# Glycine max GLYMA_17G039100 – S-adenosylmethionine synthase

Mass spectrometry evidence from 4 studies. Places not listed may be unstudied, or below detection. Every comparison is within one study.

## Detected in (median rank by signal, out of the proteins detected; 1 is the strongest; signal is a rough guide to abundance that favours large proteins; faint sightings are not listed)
- radicle; #650 of 3100 (1 study)
- leaf; #600 of 1800 (3 studies, 450 to 1100)

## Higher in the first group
- Tetranychus urticae infestation (21 days) vs not infested — leaves of soybean plants (Glycine max) — 4.4-fold (n=3)

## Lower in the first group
- 50 mM CaCl2 vs water — radicles of germinating soybean seeds — 1.9-fold (n=3)